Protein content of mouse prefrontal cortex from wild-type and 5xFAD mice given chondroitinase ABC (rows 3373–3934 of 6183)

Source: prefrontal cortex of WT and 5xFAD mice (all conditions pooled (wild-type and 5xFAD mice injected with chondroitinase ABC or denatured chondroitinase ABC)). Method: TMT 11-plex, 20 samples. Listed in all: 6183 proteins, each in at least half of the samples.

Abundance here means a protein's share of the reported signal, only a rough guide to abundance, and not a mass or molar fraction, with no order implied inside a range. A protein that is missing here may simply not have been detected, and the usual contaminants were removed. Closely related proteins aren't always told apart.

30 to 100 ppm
  1810009N02Rik Uncharacterized protein
  2410002F23Rik RIKEN cDNA 2410002F23 gene
  2610301B20Rik RIKEN cDNA 2610301B20 gene
  2900026A02Rik RIKEN cDNA 2900026A02 gene
  5730455P16Rik RIKEN cDNA 5730455P16 gene
  Aass Lysine ketoglutarate reductase
  Aatk Serine/threonine-protein kinase LMTK1
  Abca3 Phospholipid-transporting ATPase ABCA3
  Abhd17b Alpha/beta hydrolase domain-containing protein 17B
  Acox3 Acyl-coenzyme A oxidase
  Actn1 Alpha-actinin-1
  Adck1 AarF domain-containing protein kinase 1
  Adcy3 Adenylate cyclase type 3
  Add1 Adducin 1 (Alpha)
  Afg1l AFG1-like ATPase
  Aftph Aftiphilin
  Agpat1 1-acyl-sn-glycerol-3-phosphate acyltransferase alpha
  Akap8l A-kinase anchor protein 8-like
  Amdhd2 Amidohydrolase domain-containing protein 2
  Ankle2 Ankyrin repeat and LEM domain-containing protein 2
  Ankrd17 Ankyrin repeat domain-containing protein 17
  Ankrd40 Ankyrin repeat domain-containing protein 40
  Anks1b Ankyrin repeat and sterile alpha motif domain-containing protein 1B
  Anln Anillin
  Ano8 Anoctamin
  Apbb1 Amyloid-beta A4 precursor protein-binding family B member 1
  Aqp4 Aquaporin-4
  Araf Serine/threonine-protein kinase A-Raf
  Arap2 Arf-GAP with Rho-GAP domain, ANK repeat and PH domain-containing protein 2
  Arfgap2 ADP-ribosylation factor GTPase-activating protein 2
  Arhgef17 Rho guanine nucleotide exchange factor 17
  Arhgef18 Rho guanine nucleotide exchange factor 18
  Arhgef6 Rho guanine nucleotide exchange factor 6
  Arid1a AT-rich interactive domain-containing protein 1A
  Arid1b AT-rich interactive domain-containing protein 1B
  Armh3 Armadillo-like helical domain-containing protein 3
  Arpc5 Actin-related protein 2/3 complex subunit 5
  Arsa Arylsulfatase A
  As3mt Arsenite methyltransferase
  Asph Uncharacterized protein
  Asphd1 Aspartate beta-hydroxylase domain-containing protein 1
  Astn2 Astrotactin-2
  Atp5f1e ATP synthase F(1) complex subunit epsilon, mitochondrial
  ATP8 ATP synthase protein 8
  Atrx Transcriptional regulator ATRX
  B2m Beta-2-microglobulin
  B3gat3 Galactosylgalactosylxylosylprotein 3-beta-glucuronosyltransferase
  Bag3 BCL2-associated athanogene 3
  Baz1b Tyrosine-protein kinase BAZ1B
  Bcam Basal cell adhesion molecule
  Bcas2 Pre-mRNA-splicing factor SPF27
  Bnip1 Vesicle transport protein SEC20
  Bola1 BolA-like protein 1
  Bpgm Phosphoglycerate mutase
  Brinp2 BMP/retinoic acid-inducible neural-specific protein 2
  Bsdc1 BSD domain-containing protein 1
  Bud31 Protein BUD31 homolog
  C1qb C1q domain-containing protein
  C2cd4c C2 calcium-dependent domain-containing protein 4C
  C6EQH2 HECT-type E3 ubiquitin transferase
  Camk2n1 Calcium/calmodulin-dependent protein kinase II inhibitor 1
  Capza1 F-actin-capping protein subunit alpha
  Capzb F-actin-capping protein subunit beta
  Casp3 Caspase-3
  Cav1 Caveolin-1
  Cavin2 Caveolae-associated protein 2
  Cbarp Voltage-dependent calcium channel beta subunit-associated regulatory protein
  Cbl E3 ubiquitin-protein ligase CBL
  Cc2d1b Coiled-coil and C2 domain-containing protein 1B
  Ccdc43 Coiled-coil domain-containing protein 43
  Ccdc51 Mitochondrial potassium channel
  Ccdc85a Coiled-coil domain-containing protein 85A
  Ccdc92 Coiled-coil domain-containing protein 92
  Cd2ap CD2-associated protein
  Cdh12 Cadherin-12
  Cdkn1b Cyclin-dependent kinase inhibitor 1B
  Cdkn2aip CDKN2A-interacting protein
  Cds2 Phosphatidate cytidylyltransferase 2
  Cert1 Ceramide transfer protein
  Chm Rab proteins geranylgeranyltransferase component A 1
  Chmp2a Charged multivesicular body protein 2a
  Chn2 Chimaerin
  Chrm1 Muscarinic acetylcholine receptor M1
  Clcn6 Chloride transport protein 6
  CLDN25 Claudin-25
  Clec2l C-type lectin domain family 2 member L
  Clpx ATP-dependent Clp protease ATP-binding subunit clpX-like, mitochondrial
  Cltb Clathrin light chain B
  Clvs2 Clavesin-2
  Cmtm5 CKLF-like MARVEL transmembrane domain-containing protein 5
  Cnot3 CCR4-NOT transcription complex subunit 3
  Cnot4 CCR4-NOT transcription complex subunit 4
  Cnot9 CCR4-NOT transcription complex subunit 9
  Cnpy3 Protein canopy homolog 3
  Cnr1 Cannabinoid receptor 1
  Coa6 Cytochrome c oxidase assembly factor 6 homolog
  Cog3 Conserved oligomeric Golgi complex subunit 3
  Cog6 Conserved oligomeric Golgi complex subunit 6
  Col12a1 Collagen alpha-1(XII) chain
  Col4a1 Collagen alpha-1(IV) chain
  Commd10 COMM domain-containing protein 10
  Commd3 COMM domain-containing protein 3
  Commd4 COMM domain-containing protein 4
  Commd5 COMM domain-containing protein 5
  Commd9 COMM domain-containing protein 9
  Cops8 COP9 signalosome complex subunit 8
  Copz1 Coatomer subunit zeta
  Coq3 Ubiquinone biosynthesis O-methyltransferase, mitochondrial
  Coq5 2-methoxy-6-polyprenyl-1,4-benzoquinol methylase, mitochondrial
  Cox7a2l Uncharacterized protein
  Cpne5 Copine-5
  Cpne7 Copine-7
  Cpox Oxygen-dependent coproporphyrinogen-III oxidase, mitochondrial
  Creld2 Protein disulfide isomerase Creld2
  Csad Cysteine sulfinic acid decarboxylase
  Csmd1 CUB and sushi domain-containing protein 1
  Ctnnbl1 DUF1716 domain-containing protein
  Ctps1 CTP synthase 1
  Ctsa Carboxypeptidase
  Ctsf Cathepsin F
  Cul9 Cullin-9
  Cutc Copper homeostasis protein cutC homolog
  Cxadr Coxsackievirus and adenovirus receptor homolog
  Cyth1 MKIAA4240 protein
  Dcakd Dephospho-CoA kinase domain-containing protein
  Ddhd1 Phosphatidic acid-preferring phospholipase A1 variant 2
  Ddn Dendrin
  Dek Protein DEK
  Dennd4a DENN/MADD domain-containing 4A
  Dennd5b DENN domain-containing protein 5B
  Des IF rod domain-containing protein
  Dhcr7 Dhcr7 protein
  Dhrs7b Dehydrogenase/reductase SDR family member 7B
  Dhx29 ATP-dependent RNA helicase DHX29
  Dhx57 Putative ATP-dependent RNA helicase DHX57
  Disp2 Protein dispatched homolog 2
  Dkc1 Uncharacterized protein
  Dmac2l ATP synthase subunit s, mitochondrial
  Dnajb14 DnaJ homolog subfamily B member 14
  Dnajb6 DnaJ homolog subfamily B member 6
  Dpp7 Dipeptidyl peptidase 2
  Dpy30 Protein dpy-30 homolog
  Dus3l tRNA-dihydrouridine(47) synthase
  Dynll2 Dynein light chain 2, cytoplasmic
  Edf1 Endothelial differentiation-related factor 1
  Efnb1 Ephrin-B1
  Efnb2 Ephrin-B2
  Efnb3 Ephrin-B3
  Eif4enif1 Eukaryotic translation initiation factor 4E transporter
  Eif6 Eukaryotic translation initiation factor 6
  Elac2 ElaC homolog protein 2
  Elavl4 ELAV-like protein 4
  Elfn1 Protein ELFN1
  Emc3 ER membrane protein complex subunit 3
  Eml4 Echinoderm microtubule-associated protein-like 4
  Enpp2 Autotaxin
  Entpd3 Ectonucleoside triphosphate diphosphohydrolase 3
  Epb41 Protein 4.1
  Epg5 Ectopic P granules protein 5 homolog
  Erh Enhancer of rudimentary homolog
  Ermp1 Endoplasmic reticulum metallopeptidase 1
  F13a1 TGc domain-containing protein
  F2 Prothrombin
  Fam120b Constitutive coactivator of peroxisome proliferator-activated receptor gamma
  Fam171a1 Family with sequence similarity 171, member A1
  Fam171a2 Protein FAM171A2
  Fam98a Protein FAM98A
  Fam98c Family with sequence similarity 98, member C
  Far1 Fatty acyl-CoA reductase 1
  Fat3 Protocadherin Fat 3
  Fbl Uncharacterized protein
  Fbll1 RNA 2'-O-methyltransferase FBLL1
  Fbxo21 F-box only protein 21
  Fbxo3 F-box only protein 3
  Fez1 Fasciculation and elongation protein zeta-1
  Frrs1l DOMON domain-containing protein FRRS1L
  Fxr2 Fragile X mental retardation syndrome-related protein 2
  Gar1 H/ACA ribonucleoprotein complex subunit
  Gatd1 Glutamine amidotransferase-like class 1 domain-containing protein 1
  Gatm Glycine amidinotransferase, mitochondrial
  Gbe1 1,4-alpha-glucan-branching enzyme
  Ggt1 Glutathione hydrolase 1 proenzyme
  Gid8 Glucose-induced degradation protein 8 homolog
  Glipr2 Golgi-associated plant pathogenesis-related protein 1
  Glrx2 Glrx2 protein
  Gls2 Glutaminase
  Gm7324 Predicted gene 7324
  Golga2 Golgin subfamily A member 2
  Golga4 Golgin subfamily A member 4
  Gopc Golgi-associated PDZ and coiled-coil motif-containing protein
  Gpc4 Glypican-4
  Gprasp1 G-protein coupled receptor-associated sorting protein 1
  Grid2 Glutamate receptor ionotropic, delta-2
  Grip1 Glutamate receptor-interacting protein 1
  Grk6 G protein-coupled receptor kinase
  Grm8 Glutamate receptor, metabotropic 8
  Gstm7 Glutathione S-transferase Mu 7
  Gtf3c1 B-block_TFIIIC domain-containing protein
  Gvin1 Interferon-induced very large GTPase 1
  H2bc18 Histone H2B type 2-B
  Haghl Hydroxyacylglutathione hydrolase-like protein
  Hccs Holocytochrome c-type synthase
  Hdac11 Histone deacetylase 11
  Hdhd5 Haloacid dehalogenase-like hydrolase domain-containing 5
  Hmbs Hydroxymethylbilane synthase
  Hsd11b1 11-beta-hydroxysteroid dehydrogenase 1
  Hsd17b8 (3R)-3-hydroxyacyl-CoA dehydrogenase
  Hspa14 Heat shock 70 kDa protein 14
  Hspb1 Heat shock 27 kDa protein
  Hspbp1 Hsp70-binding protein 1
  Htatip2 Protein HTATIP2
  Iah1 Isoamyl acetate-hydrolyzing esterase 1 homolog
  Iba57 Iron-sulfur cluster assembly factor IBA57, mitochondrial
  Igf2r Insulin-like growth factor 2 receptor
  Ikbkg NF-kappa-B essential modulator
  Ilkap Integrin-linked kinase-associated serine/threonine phosphatase 2C
  Ints3 Integrator complex subunit 3
  Irf2bpl Probable E3 ubiquitin-protein ligase IRF2BPL
  Itch E3 ubiquitin-protein ligase Itchy
  Jak1 Tyrosine-protein kinase
  Jph1 Junctophilin-1
  Kcnc3 Potassium voltage-gated channel subfamily C member 3
  Kcnd3 A-type voltage-gated potassium channel KCND3
  Kcnh1 Potassium voltage-gated channel subfamily H member 1
  Kcnip4 Kv channel-interacting protein 4
  Kcnj10 Uncharacterized protein
  Kcnj6 G protein-activated inward rectifier potassium channel 2
  Kctd10 BTB/POZ domain-containing adapter for CUL3-mediated RhoA degradation protein 3
  Kctd4 BTB/POZ domain-containing protein KCTD4
  Kctd8 BTB/POZ domain-containing protein KCTD8
  Kif21b Kinesin-like protein KIF21B
  Kif3c Kinesin-like protein
  Kirrel3 Kin of IRRE-like protein 3
  Kit Mast/stem cell growth factor receptor Kit
  Klhl22 Kelch-like protein 22
  Lactb2 Endoribonuclease LACTB2
  Lamp5 Lysosome-associated membrane glycoprotein 5
  Lamtor2 Ragulator complex protein LAMTOR2
  Lhpp Phospholysine phosphohistidine inorganic pyrophosphate phosphatase
  Lman1 Protein ERGIC-53
  Lmcd1 Uncharacterized protein
  Lmtk3 Serine/threonine-protein kinase LMTK3
  Lpcat1 Lysophosphatidylcholine acyltransferase 1
  Lpcat2 Lysophosphatidylcholine acyltransferase 2
  Lrfn5 Leucine-rich repeat and fibronectin type-III domain-containing protein 5
  Lrrfip2 Leucine-rich repeat flightless-interacting protein 2
  Lrrtm2 Leucine-rich repeat transmembrane neuronal protein 2
  Lsm12 Protein LSM12
  Lsm2 U6 snRNA-associated Sm-like protein LSm2
  Lsm4 U6 snRNA-associated Sm-like protein LSm4
  Lsm7 U6 snRNA-associated Sm-like protein LSm7
  Luc7l3 Luc7-like protein 3
  Lynx1 Ly-6/neurotoxin-like protein 1
  Lyz2 Lysozyme C-2
  Mag Myelin-associated glycoprotein
  Map1lc3b Microtubule-associated protein 1 light chain 3 beta
  Map4k3 Mitogen-activated protein kinase kinase kinase kinase 3
  Map4k4 Mitogen-activated protein kinase kinase kinase kinase 4
  Map6d1 MAP6 domain-containing protein 1
  Mapk9 Mitogen-activated protein kinase 9
  Mapre3 Microtubule-associated protein
  Mark4 MAP/microtubule affinity-regulating kinase 4
  Matk Tyrosine-protein kinase
  Mb21d2 Protein MB21D2
  Mcat Malonyl-CoA-acyl carrier protein transacylase, mitochondrial
  Mettl7a1 AAM-B protein
  Mical1 [F-actin]-monooxygenase MICAL1
  Micall1 MICAL-like protein 1
  Micu3 Efha2 protein
  Mif Macrophage migration inhibitory factor
  Miga2 Mitoguardin 2
  Mipep Mitochondrial intermediate peptidase
  Mix23 Protein MIX23
  mKIAA1608 MKIAA1608 protein
  Mkln1 Muskelin
  Mlip Muscular LMNA-interacting protein
  Mlst8 Target of rapamycin complex subunit LST8
  Mmaa Methylmalonic aciduria type A homolog, mitochondrial
  Mob4 MOB-like protein phocein
  Morn4 MORN repeat-containing protein 4
  Mpdu1 Mannose-P-dolichol utilization defect 1 protein
  Mpdz Multiple PDZ domain protein
  Mpv17l Mpv17-like protein
  Mri1 Methylthioribose-1-phosphate isomerase
  Mrpl10 Large ribosomal subunit protein uL10m
  Mrpl15 Large ribosomal subunit protein uL15m
  Mrpl2 39S ribosomal protein L2, mitochondrial
  Mrpl3 Mrpl3 protein
  Mrpl38 Large ribosomal subunit protein mL38
  Mrpl44 Large ribosomal subunit protein mL44
  Mrpl47 Large ribosomal subunit protein uL29m
  Mrps15 Small ribosomal subunit protein uS15m
  Msi2 Msi2h protein
  Mterf2 Transcription termination factor 2, mitochondrial
  Mtpap Poly(A) RNA polymerase, mitochondrial
  Mtss2 Protein MTSS 2
  Myl4 Myosin light chain 4
  Myl9 Myosin regulatory light polypeptide 9
  Myo9a Unconventional myosin-IXa
  Naa50 N-alpha-acetyltransferase 50
  Nab2 Uncharacterized protein
  Nacad NAC-alpha domain-containing protein 1
  Ncbp1 Nuclear cap-binding protein subunit 1
  Ncstn Nicastrin
  Ndufa11 NADH dehydrogenase [ubiquinone] 1 alpha subcomplex subunit 11
  Ndufb1 NADH dehydrogenase [ubiquinone] 1 beta subcomplex subunit 1
  Nes Nestin
  Neto2 Neuropilin and tolloid-like protein 2
  Ngly1 Peptide-N(4)-(N-acetyl-beta-glucosaminyl)asparagine amidase
  Nhlrc2 NHL repeat containing 2
  Nlgn1 Nlgn1 protein
  Nlgn4 Neuroligin-4
  Noct Nocturnin
  Nol3 Nucleolar protein 3 (Apoptosis repressor with CARD domain)
  Npl N-acetylneuraminate lyase
  Nprl2 GATOR1 complex protein NPRL2
  Nqo2 Flavodoxin_2 domain-containing protein
  Nub1 Uncharacterized protein
  Nudcd1 NudC domain-containing protein 1
  Nudt16l1 Tudor-interacting repair regulator protein
  Nup107 Nuclear pore complex protein Nup107
  Nup153 Nucleoporin 153
  Nup54 Nuclear pore complex protein Nup54
  Nxf1 Nuclear RNA export factor 1
  Osbpl10 Oxysterol-binding protein-related protein 10
  Osbpl9 Oxysterol-binding protein
  Otud6b Deubiquitinase OTUD6B
  Otud7a OTU domain-containing protein 7A
  Oxa1l Uncharacterized protein
  Pabpn1 Polyadenylate-binding protein 2
  Pacs2 Phosphofurin acidic cluster sorting protein 2
  Pals1 Protein PALS1
  Pam16 Mitochondrial import inner membrane translocase subunit TIM16
  Paox Peroxisomal N(1)-acetyl-spermine/spermidine oxidase
  Pcdh1 Protocadherin 1
  Pcdh17 Protocadherin 17
  Pcdhgc3 Protocadherin gamma C3
  Pcid2 Pcid2 protein
  Pcm1 Pericentriolar material 1 protein
  Pcna Proliferating cell nuclear antigen
  Pcsk2 P/Homo B domain-containing protein
  Pdlim4 PDZ and LIM domain protein 4
  Peak1 Inactive tyrosine-protein kinase PEAK1
  Phf5a PHD finger-like domain-containing protein 5A
  Phldb1 Pleckstrin homology-like domain family B member 1
  Phospho1 Phosphoethanolamine/phosphocholine phosphatase
  Pigk GPI-anchor transamidase
  Pip4p1 Phosphatidylinositol-4,5-bisphosphate 4-phosphatase
  Pip5k1a Phosphatidylinositol 4-phosphate 5-kinase type-1 alpha
  Pkn1 Serine/threonine-protein kinase N1
  Pla2g15 Lysosomal phospholipase A and acyltransferase
  Plcb3 1-phosphatidylinositol 4,5-bisphosphate phosphodiesterase
  Plekha1 Pleckstrin homology domain-containing family A member 1
  Plin4 Perilipin-4
  Plppr2 Phospholipid phosphatase-related protein type 2
  Plppr3 Phospholipid phosphatase-related protein type 3
  Poldip2 Polymerase delta-interacting protein 2
  Polr2a DNA-directed RNA polymerase subunit
  Ppm1l Protein phosphatase 1L
  Ppp1cc Serine/threonine-protein phosphatase PP1-gamma catalytic subunit
  Ppp1r37 Protein phosphatase 1 regulatory subunit 37
  Ppp1r3f Protein phosphatase 1 regulatory subunit 3F
  Ppp4r4 Serine/threonine-protein phosphatase 4 regulatory subunit 4
  Ppp6r1 SAPS domain family, member 1
  Prdx4 Peroxiredoxin-4
  Prickle1 Prickle-like protein 1
  Prpf3 U4/U6 small nuclear ribonucleoprotein Prp3
  Prps1l3 Ribose-phosphate diphosphokinase
  Prune2 Protein prune homolog 2
  Psd2 PH and SEC7 domain-containing protein 2
  Ptbp1 Polypyrimidine tract-binding protein 1
  Ptms Ptms protein
  Ptpn1 Uncharacterized protein
  Ptpn3 Tyrosine-protein phosphatase non-receptor type 3
  Ptpn4 Tyrosine-protein phosphatase non-receptor type 4
  Ptprt Protein-tyrosine-phosphatase
  Q9D9H8 Mitochondrial protein C2orf69 homolog
  Q9DCD9 Ig-like domain-containing protein
  Rab11b RAB11B protein
  Rab4a Ras-related protein Rab-4
  Rab9a Ras-related protein Rab-9A
  Rabggtb Geranylgeranyl transferase type-2 subunit beta
  Raf1 RAF proto-oncogene serine/threonine-protein kinase
  Rap1a Rap1A-retro2
  Rap1gap Rap1 GTPase-activating protein 1
  Rapgefl1 Rap guanine nucleotide exchange factor-like 1
  Rars2 Probable arginine--tRNA ligase, mitochondrial
  Rasgef1a RasGEF domain family, member 1A
  Rasgrp2 RAS guanyl-releasing protein 2
  Rbm15 RNA-binding protein 15
  Rbm17 Splicing factor 45
  Rbm26 RNA-binding protein 26
  Rbp1 Retinol-binding protein 1
  Rbx1 E3 ubiquitin-protein ligase RBX1
  Rdh11 Retinol dehydrogenase 11
  Retreg2 Reticulophagy regulator 2
  Rgs12 Regulator of G-protein-signaling 12
  Rhof Rho-related GTP-binding protein RhoF
  Rictor 4921505C17Rik protein
  Rmnd5a E3 ubiquitin-protein ligase RMND5A
  Robo1 Roundabout homolog 1
  Rock1 Rho-associated protein kinase 1
  Rpa1 Replication protein A subunit
  Rpl29 Large ribosomal subunit protein eL29
  Rpl37 Large ribosomal subunit protein eL37
  Rps6ka2 Ribosomal protein S6 kinase alpha-2
  Rtf1 RNA polymerase-associated protein RTF1 homolog
  Rtkn Rhotekin
  Rundc3b RUN domain-containing protein 3B
  Rwdd1 RWD domain-containing protein 1
  Rwdd4 RWD domain-containing protein 4
  S100a11 Protein S100-A11
  S100a9 Protein S100-A9
  S1pr1 Sphingosine 1-phosphate receptor 1
  Sbno1 Protein strawberry notch homolog 1
  Scaper S phase cyclin A-associated protein in the ER
  Scarb2 Lysosome membrane protein 2
  Scyl1 N-terminal kinase-like protein
  Sdf4 45 kDa calcium-binding protein
  Sdhd Succinate dehydrogenase [ubiquinone] cytochrome b small subunit, mitochondrial
  Sec14l1 SEC14-like protein 1
  Sec24a Protein transport protein Sec24A
  Sec61a1 Protein transport protein Sec61 subunit alpha isoform 1
  Sec62 Translocation protein SEC62
  Selenow Selenoprotein W
  Sephs1 Selenide, water dikinase 1
  Sez6l2 Seizure 6-like protein 2
  Sf3b6 Splicing factor 3B subunit 6
  Sh2b1 SH2B adapter protein 1
  Shank2 SH3 and multiple ankyrin repeat domains protein 2
  Sin3a Paired amphipathic helix protein Sin3a
  Sirt5 Sirt5 protein
  Slc20a2 Sodium-dependent phosphate transporter 2
  Slc23a2 Solute carrier family 23 member 2
  Slc25a19 Mitochondrial thiamine pyrophosphate carrier
  Slc25a35 Solute carrier family 25 member 35
  Slc25a42 Mitochondrial coenzyme A transporter SLC25A42
  Slc38a3 Sodium-coupled neutral amino acid transporter 3
  Slc4a3 Anion exchange protein
  Slc4a7 Anion exchange protein
  Slc6a9 Sodium- and chloride-dependent glycine transporter 1
  Slc7a5 Uncharacterized protein
  Slc7a8 Large neutral amino acids transporter small subunit 2
  Slitrk4 SLIT and NTRK-like family, member 4
  Smarca2 SWI/SNF-related matrix-associated actin-dependent regulator of chromatin subfamily A member 2
  Smarca4 Transcription activator BRG1
  Smarcd1 SWI/SNF-related matrix-associated actin-dependent regulator of chromatin subfamily D member 1
  Smg1 Serine/threonine-protein kinase SMG1
  Smpd1 Sphingomyelin phosphodiesterase
  Snap29 Synaptosomal-associated protein 29
  Snrnp40 U5 small nuclear ribonucleoprotein 40 kDa protein
  Snrpb Small nuclear ribonucleoprotein-associated protein B
  Snrpb2 U2 small nuclear ribonucleoprotein B''
  Snu13 NHP2-like protein 1
  Snx13 Sorting nexin-13
  Snx17 Sorting nexin-17
  Snx18 Sorting nexin
  Snx30 Sorting nexin-30
  Snx32 Sorting nexin-32
  Sorbs1 Sorbin and SH3 domain-containing protein 1
  Sos1 Uncharacterized protein
  Spcs2 Signal peptidase complex subunit 2
  Srp14 Signal recognition particle 14 kDa protein
  Srpra Signal recognition particle receptor subunit alpha
  Srprb Signal recognition particle receptor subunit beta
  Srsf10 RRM domain-containing protein
  Srsf6 Serine/arginine-rich splicing factor 6
  Ssr1 Signal sequence receptor subunit alpha
  Stag2 Cohesin subunit SA-2
  Stam2 Signal transducing adapter molecule 2
  Stambp MPN domain-containing protein
  Stau1 Uncharacterized protein
  Stau2 Double-stranded RNA-binding protein Staufen homolog 2
  Stk25 Serine/threonine-protein kinase 25
  Stk38l Serine/threonine-protein kinase 38-like
  Stt3b Dolichyl-diphosphooligosaccharide--protein glycotransferase
  Stx5 Syntaxin-5
  Stx8 Syntaxin-8
  Suox Sulfite oxidase, mitochondrial
  Surf4 Surfeit locus protein 4
  Susd2 Sushi domain-containing protein 2
  Swap70 Switch-associated protein 70
  Swi5 DNA repair protein SWI5 homolog
  Syngr1 MARVEL domain-containing protein
  Sypl Synaptophysin-like protein
  Syt7 Synaptotagmin-7
  Tab1 TGF-beta-activated kinase 1 and MAP3K7-binding protein 1
  Tacc2 Transforming acidic coiled-coil-containing protein 2
  Tapbp Ig-like domain-containing protein
  Tbc1d17 Rab-GAP TBC domain-containing protein
  Tbc1d23 TBC1 domain family member 23
  Tbc1d7 TBC1 domain family member 7
  Tbcel Tubulin-specific chaperone cofactor E-like protein
  Tbk1 Protein kinase domain-containing protein
  Tbl1xr1 F-box-like/WD repeat-containing protein TBL1XR1
  Tdrd7 Tudor domain-containing protein 7
  Tfcp2 Alpha-globin transcription factor CP2
  Thoc1 THO complex subunit 1
  Thoc2 THO complex subunit 2
  Thumpd3 tRNA (guanine(6)-N(2))-methyltransferase THUMP3
  Thyn1 Thymocyte nuclear protein 1
  Tiam1 T-lymphoma invasion and metastasis-inducing protein 1
  Timm22 Mitochondrial import inner membrane translocase subunit Tim22
  Tiprl TIP41-like protein
  Tk2 Thymidine kinase 2, mitochondrial
  Tmcc2 Transmembrane and coiled-coil domains protein 2
  Tmed4 Transmembrane emp24 domain-containing protein 4
  Tmem106b Transmembrane protein 106B
  Tmem132a Transmembrane protein 132A
  Tmem30a Cell cycle control protein 50A
  Tmem35a Novel acetylcholine receptor chaperone
  Tmem63b Mechanosensitive cation channel TMEM63B
  Tmem63c Osmosensitive cation channel TMEM63C
  Tmem9b Transmembrane protein 9B
  Tmod3 Tropomodulin-3
  Tnrc6b Trinucleotide repeat-containing gene 6B protein
  Tomm40l Mitochondrial import receptor subunit TOM40B
  Tph2 Tryptophan 5-hydroxylase 2
  Tpm3 Tropomyosin alpha-3 chain
  Trappc13 Trafficking protein particle complex subunit 13
  Trappc5 Trafficking protein particle complex subunit 5
  Triap1 TP53-regulated inhibitor of apoptosis 1
  Trmt112 Multifunctional methyltransferase subunit TRM112-like protein
  Trp53bp1 Transformation-related protein 53-binding protein 1
  Trp53rkb Non-specific serine/threonine protein kinase
  Tstd3 Thiosulfate sulfurtransferase/rhodanese-like domain-containing protein 3
  Ttc3 E3 ubiquitin-protein ligase TTC3
  Ttc9b Tetratricopeptide repeat protein 9B
  Ttl Tubulin--tyrosine ligase
  Ttr Transthyretin
  Tubgcp3 Gamma-tubulin complex component
  Tusc3 Dolichyl-diphosphooligosaccharide--protein glycosyltransferase subunit TUSC3
  Txlna Uncharacterized protein
  Txndc17 Thioredoxin domain-containing protein 17
  Ubac1 Ubiquitin-associated domain-containing protein 1
  Ubap2 Ubiquitin-associated protein 2
  Ube2q1 Ubiquitin-conjugating enzyme E2 Q1
  Ube3b Ubiquitin-protein ligase E3B
  Ubp1 Upstream-binding protein 1
  Ubtd2 Ubiquitin domain-containing protein 2
  Uevld Ubiquitin-conjugating enzyme E2 variant 3
  Ufsp2 Ufm1-specific protease 2
  Uqcc2 Mitochondrial nucleoid factor 1
  Usp10 Ubiquitin carboxyl-terminal hydrolase 10
  Usp34 Ubiquitin carboxyl-terminal hydrolase 34
  Vip Vasoactive intestinal peptide
  Vkorc1l1 Vitamin K epoxide reductase complex subunit 1-like protein 1
  Vps25 Vacuolar protein-sorting-associated protein 25
  Vps4b Vesicle-fusing ATPase
  Vwa1 von Willebrand factor A domain-containing protein 1
  Wdr17 WD repeat domain 17
  Wdr33 pre-mRNA 3' end processing protein WDR33
  Wdr5 WD repeat-containing protein 5
  Wdr61 WD repeat-containing protein 61
  Wrnip1 ATPase WRNIP1
  Wwp1 E3 ubiquitin-protein ligase
  Xdh Xanthine dehydrogenase/oxidase
  Yars2 Tyrosine--tRNA ligase, mitochondrial
  Yme1l1 ATP-dependent zinc metalloprotease YME1L1
  Ythdc1 YTH domain-containing protein 1
  Znf365 Protein ZNF365
  Zwint Outer kinetochore KNL1 complex subunit ZWINT